At2g33255 (Haloacid dehalogenase-like hydrolase domain-containing protein At2g33255) in Arabidopsis thaliana [Q8RYE9]

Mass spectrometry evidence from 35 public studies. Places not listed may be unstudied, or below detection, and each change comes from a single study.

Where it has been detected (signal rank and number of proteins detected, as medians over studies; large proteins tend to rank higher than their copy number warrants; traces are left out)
• shoot: no. 1300 of 5200 (4 studies, 900 to 1800)
• rosette: no. 1300 of 3800 (3 studies, 870 to 1700)
• leaf: no. 1200 of 2800 (7 studies, 1000 to 1500)
• leaf epidermis: no. 1500 of 3700 (1 study)
• root: no. 2200 of 7100 (4 studies, 780 to 4500)
• whole plant: no. 1800 of 4600 (5 studies, 1200 to 2800)
• leaf epidermis (Arabidopsis thaliana with Fusarium graminearum): no. 1700 of 3600 (1 study)
• seedling: no. 2000 of 4900 (13 studies, middle half 1900 to 2600)
• seed: no. 2600 of 7800 (1 study)

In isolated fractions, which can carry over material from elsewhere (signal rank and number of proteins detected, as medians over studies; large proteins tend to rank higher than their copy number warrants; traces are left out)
• seed, monosomes: no. 1700 of 6300 (1 study)

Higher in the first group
• imbibed (48 h) vs after-ripened seeds, monosomal fraction, in seeds of Arabidopsis thaliana accession Cvi-0: 2-fold (n=3)
• 72 h white light vs 0 h (etiolated), in whole seedlings of Arabidopsis thaliana Col-0 grown 3 days in the dark: 1.5-fold (n=3)